**Isomaltose**

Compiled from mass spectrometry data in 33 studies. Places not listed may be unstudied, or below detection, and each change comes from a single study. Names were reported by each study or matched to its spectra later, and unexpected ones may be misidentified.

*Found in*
  liver (Mus musculus)  5 studies
  cultured cells (Escherichia coli)  2 studies
  cecal contents (Mus musculus)  2 studies
  blood serum (Mus musculus)  2 studies
  seedling (Arabidopsis thaliana)  1 study
  inflorescence (Arabidopsis thaliana)  1 study
  leaf (Arabidopsis thaliana)  1 study
  root (Arabidopsis thaliana)  1 study
  cultured cells (Auxenochlorella protothecoides)  1 study
  blood serum (Bos indicus)  1 study
  hypocotyl explant (Brassica napus)  1 study
  whole body (Drosophila melanogaster)  1 study
  head (Drosophila melanogaster)  1 study
  feces (Felis catus)  1 study
  K562 cells (Homo sapiens)  1 study
  blood plasma (Homo sapiens)  1 study
  colorectal cancer cells (Homo sapiens)  1 study
  HEK293 cells (Homo sapiens)  1 study
  urine (Homo sapiens)  1 study
  pupa (Megachile rotundata)  1 study
  juvenile (Metacarcinus magister)  1 study
  kidney (Mus musculus)  1 study
  lung (Mus musculus)  1 study
  cecal contents (Mus musculus with Clostridioides difficile)  1 study
  bone marrow-derived macrophages (Mus musculus)  1 study
  heart ventricle (Mus musculus)  1 study
  skeletal muscle (Mus musculus)  1 study
  subcutaneous adipose tissue (Mus musculus)  1 study
  cecal contents (Mus musculus with Eggerthella lenta)  1 study
  large intestine contents (Mus musculus)  1 study
  large intestine contents (Mus musculus with Eggerthella lenta)  1 study
  small intestine contents (Mus musculus)  1 study
  small intestine contents (Mus musculus with Eggerthella lenta)  1 study
  heart (Mus musculus)  1 study
  leaf (Oryza sativa)  1 study
  leaf (Panicum maximum)  1 study
  fruit (Phoenix dactylifera)  1 study
  esophageal epithelium (Rattus norvegicus)  1 study
  cerebral cortex (Rattus norvegicus)  1 study
  kernel (Zea mays)  1 study

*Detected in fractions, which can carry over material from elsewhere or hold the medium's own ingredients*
  cultured cells, culture medium (Escherichia coli)  1 study

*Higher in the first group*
  human EDTA blood plasma; necrotizing soft-tissue infection vs non-infected controls: 5.9-fold (n=24)
  feces of healthy adult domestic shorthair cats; clindamycin with placebo (days 26-28) vs baseline: 26-fold (n=8)
  feces of healthy adult domestic shorthair research cats; clindamycin with placebo (end of 21-day treatment) vs baseline: 58-fold (n=4)
  feces of healthy adult domestic shorthair research cats; clindamycin with synbiotic (end of 21-day treatment) vs baseline: 7-fold (n=7)
  human K562 cells; 1000 nM methotrexate (24 h) vs vehicle: 1.7-fold (n=10)
  whole pupae of the alfalfa leafcutting bee Megachile rotundata; red-eye pupae vs prepupae: 2.7-fold (n=20)

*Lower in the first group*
  cecal content of cefoperazone-treated adult C57BL/6 mice; 24 h after C. difficile challenge vs before challenge: 2.6-fold (n=7)
  cecal content of cefoperazone-treated adult C57BL/6 mice; 30 h after C. difficile challenge vs before challenge: 3.4-fold (n=7)